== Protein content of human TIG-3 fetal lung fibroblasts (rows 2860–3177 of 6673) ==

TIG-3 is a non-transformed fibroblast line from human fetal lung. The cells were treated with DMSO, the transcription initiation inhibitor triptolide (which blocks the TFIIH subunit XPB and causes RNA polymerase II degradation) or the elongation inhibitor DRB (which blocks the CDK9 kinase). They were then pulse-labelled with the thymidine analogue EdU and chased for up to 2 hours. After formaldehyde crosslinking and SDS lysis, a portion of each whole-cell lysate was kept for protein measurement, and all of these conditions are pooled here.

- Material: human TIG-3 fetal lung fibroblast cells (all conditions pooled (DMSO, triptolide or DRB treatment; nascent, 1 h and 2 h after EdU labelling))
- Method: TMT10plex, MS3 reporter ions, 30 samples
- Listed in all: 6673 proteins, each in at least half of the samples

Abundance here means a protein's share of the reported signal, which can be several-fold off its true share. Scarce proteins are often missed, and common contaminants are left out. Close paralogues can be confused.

EMC3: 35 ppm; KDM5C: 35 ppm; PCNT: 35 ppm; HERC1: 35 ppm; STXBP4: 35 ppm; FTL: 35 ppm; DNAJC17: 35 ppm; NR3C1: 35 ppm; RPS28: 35 ppm; MRPL45: 35 ppm; IQSEC1: 35 ppm; TEAD3: 35 ppm; JUNB: 35 ppm; GCLM: 35 ppm; GATAD2B: 35 ppm; PKM2: 35 ppm; MBD1: 35 ppm; GALNT7: 35 ppm; APMAP: 35 ppm; CRK: 35 ppm; COL2A1: 35 ppm; TRAPPC4: 35 ppm; MRPL27: 35 ppm; ECHDC1: 35 ppm; RABGEF1: 35 ppm; STAT2: 35 ppm.
NOB1: 35 ppm; NDUFA11: 35 ppm; SMAD3: 35 ppm; IREB2: 35 ppm, found in 28 of 30; MRPL19: 35 ppm; NSDHL: 35 ppm; MRPS35: 35 ppm; SAMHD1: 35 ppm; FASTKD2: 35 ppm; RIOX2: 35 ppm; PTBP3: 35 ppm; HSPA2: 35 ppm; PCYOX1: 35 ppm; CSNK1G3/CSNK1G1/CSNK1G2: 35 ppm; UBQLN1: 35 ppm; AAMP: 35 ppm; RNF2: 35 ppm; RRP15: 35 ppm; P3H4: 34 ppm; IWS1: 34 ppm; COPS6: 34 ppm; KIF3B: 34 ppm; ATP5PO: 34 ppm; ZBTB38: 34 ppm; MAT2B: 34 ppm; STX4: 34 ppm.
EMC2: 34 ppm; HPS3: 34 ppm; STK4: 34 ppm; EXT2: 34 ppm; DNTTIP1: 34 ppm; LONP2: 34 ppm; SEPTIN10: 34 ppm; MTCL2: 34 ppm; NME7: 34 ppm; MAP7D3: 34 ppm; MGST3: 34 ppm; MAPK14: 34 ppm; DUSP12: 34 ppm; BOLA2-SMG1P6: 34 ppm; ARFGEF2: 34 ppm; CDCA2: 34 ppm; ZMYM2: 34 ppm; CEMIP: 34 ppm; REXO4: 34 ppm; SEC62: 34 ppm; PRPF38B: 34 ppm; NAV1: 34 ppm; KCTD10: 34 ppm; SLC4A7: 34 ppm; PPIG: 34 ppm; ROBO1: 34 ppm.
MRPS24: 34 ppm; ANAPC4: 34 ppm; ACOT9: 34 ppm; DKFZp686A13234: 34 ppm; TRAPPC12: 34 ppm; THADA: 34 ppm; PFDN4: 34 ppm; JUP: 34 ppm; MBOAT7: 33 ppm; NEDD1: 33 ppm; CPT1A: 33 ppm; CHST14: 33 ppm; PAK4: 33 ppm; AVEN: 33 ppm; ARHGEF10: 33 ppm; USP36: 33 ppm; GTF2E1: 33 ppm; OSBPL11: 33 ppm; UQCRFS1/UQCRFS1P1: 33 ppm; TRAPPC3: 33 ppm; PALS2: 33 ppm; SRC: 33 ppm; ZNF318: 33 ppm; TSN: 33 ppm; MRPS12: 33 ppm; DCTN3: 33 ppm.
SNX1: 33 ppm; ATG5: 33 ppm; MIOS: 33 ppm; DLGAP5: 33 ppm; LRSAM1: 33 ppm; RANBP3: 33 ppm; TOP3B: 33 ppm; CNOT7: 33 ppm; RBM45: 33 ppm; WDR91: 33 ppm; PRPF38A: 33 ppm; HTRA2: 33 ppm; AACS: 33 ppm; DIS3L2: 33 ppm; PRIM1: 33 ppm; TMEM209: 33 ppm; JMJD1C: 33 ppm; B4DKV5 (cDNA FLJ55614): 33 ppm; STX7: 33 ppm; DHX40: 33 ppm; HEATR5B: 33 ppm; ARAP1: 33 ppm; ANKRD50: 33 ppm; SIPA1L3: 32 ppm; ARMC8: 32 ppm; ACAA2: 32 ppm.
UBE4B: 32 ppm; PRKCD: 32 ppm; EXOSC2: 32 ppm; SH3BGRL: 32 ppm; TM9SF4: 32 ppm; NAA35: 32 ppm; PQBP1: 32 ppm; BRD8: 32 ppm; PRAG1: 32 ppm; COMMD8: 32 ppm; ACOX3: 32 ppm; VAT1L: 32 ppm; ECH1: 32 ppm; NDUFV2: 32 ppm; PACS1: 32 ppm; SDHB: 32 ppm; CTU2: 32 ppm; LGALS8: 32 ppm; TAOK1: 32 ppm; TPP2: 32 ppm; C11orf68: 32 ppm; CHSY1: 32 ppm; WDR47: 32 ppm; YIPF5: 32 ppm; KIF1B: 32 ppm; TDP1: 32 ppm.
RNASEH2B: 32 ppm; EDEM3: 32 ppm; FYTTD1: 32 ppm; CPOX: 32 ppm; METTL13: 32 ppm; RSRC1: 32 ppm; APEH: 32 ppm; SDC2: 32 ppm; NSUN5: 32 ppm; GGH: 32 ppm; WFS1: 32 ppm; SYNJ1: 32 ppm; ILVBL: 32 ppm; DGCR8: 32 ppm; NCK1: 31 ppm; UBE4A: 31 ppm; CAPN7: 31 ppm; NSMCE4A: 31 ppm; ARIH2: 31 ppm; PLD3: 31 ppm; IFT172: 31 ppm; AP1S2: 31 ppm; ZBTB21: 31 ppm; VBP1: 31 ppm; SIRT1: 31 ppm; OBSL1: 31 ppm.
TRAPPC9: 31 ppm; TRMT10C: 31 ppm; DENR: 31 ppm; CUL7: 31 ppm; SRSF7: 31 ppm; SARM1: 31 ppm; MYO9A: 31 ppm; ODR4: 31 ppm; TIPRL: 31 ppm; UBXN1: 31 ppm; BPNT2: 31 ppm; CTDSPL2: 31 ppm; ZNF24: 31 ppm; EML3: 31 ppm; POLR3C: 31 ppm; PPP4R1: 31 ppm; EXOG: 31 ppm; ECT2: 31 ppm; ACAD9: 31 ppm; DDI2: 31 ppm; PATZ1: 31 ppm; AMPD2: 31 ppm; POGLUT3: 31 ppm; CMSS1: 31 ppm; MICU2: 31 ppm; TSHZ3: 31 ppm.
GLUL: 31 ppm; GET4: 31 ppm; HAS2: 31 ppm; TRMT1L: 31 ppm; CLDN11: 30 ppm; STK38: 30 ppm; GPR89B/GPR89A: 30 ppm; PSMB4: 30 ppm; TNRC6B: 30 ppm; ERO1A: 30 ppm; CFAP20: 30 ppm; HS2ST1: 30 ppm; GCC1: 30 ppm; GINS3: 30 ppm; EFNB1: 30 ppm; SPC24: 30 ppm; FAF1: 30 ppm; NFATC2IP: 30 ppm; GOLM1: 30 ppm; SNRPD3: 30 ppm; HEATR6: 30 ppm; RASAL2: 30 ppm; SLC12A2: 30 ppm; SSH1: 30 ppm; YEATS2: 30 ppm; ZNF787: 30 ppm.
IPO11: 30 ppm; NFIL3: 30 ppm; PIP5K1A: 30 ppm; PPP2R4: 30 ppm; TRIR: 30 ppm; ZNF462: 30 ppm; BLTP3B: 30 ppm; SEC23B: 30 ppm; DNAJC21: 30 ppm; WRNIP1: 30 ppm; GLO1: 30 ppm; UBE2I: 30 ppm; MRPL58: 30 ppm; DTX3L: 30 ppm; D7PBN3 (Epithelial splicing regulatory protein 1): 30 ppm; SPCS1: 30 ppm; MED15: 30 ppm; UBE2Q1: 30 ppm; ASAP2: 30 ppm; FUT8: 30 ppm; QSOX2: 30 ppm; DENND10: 30 ppm; PSME4: 30 ppm; TP53BP2: 30 ppm; ELL: 30 ppm; PRPSAP1: 30 ppm.
ARL2: 30 ppm; RAB21: 30 ppm; PDPK1/PDPK2P: 30 ppm; LSM6: 29 ppm; MPG: 29 ppm; HDAC3: 29 ppm; ASF1A: 29 ppm; HCFC2: 29 ppm; METTL16: 29 ppm; MYD88: 29 ppm; MRPL11: 29 ppm; COX7A2: 29 ppm; LRBA: 29 ppm; PSME3IP1: 29 ppm; TOX4: 29 ppm; MEPCE: 29 ppm; GPX4: 29 ppm; CRYZL1: 29 ppm; RINT1: 29 ppm; USP16: 29 ppm; NR2F1: 29 ppm; EPHB2: 29 ppm; PATL1: 29 ppm; AGK: 29 ppm; TBRG4: 29 ppm; CLPTM1: 29 ppm.
EGLN1: 29 ppm; CTSC: 29 ppm; MRPL21: 29 ppm; APLP2: 29 ppm; STIM1: 29 ppm; NEO1: 29 ppm; ARMC9: 29 ppm; ANKS1A: 29 ppm; MED6: 29 ppm; ARHGEF18: 29 ppm; DNM1: 29 ppm; ERCC4: 29 ppm; GPALPP1: 29 ppm; CHD9: 29 ppm; COMMD10: 29 ppm; PRKG1: 29 ppm; STAMBPL1: 29 ppm; OS9: 29 ppm; GABARAP: 29 ppm; SCCPDH: 28 ppm; ZNF609: 28 ppm; MTX2: 28 ppm; DHRS7: 28 ppm; NUP42: 28 ppm; SDF2: 28 ppm; PDCL3: 28 ppm.
KCNMA1: 28 ppm; ZNF629: 28 ppm; VPS37A: 28 ppm; BAZ2A: 28 ppm; DMXL1: 28 ppm; PRPS2: 28 ppm.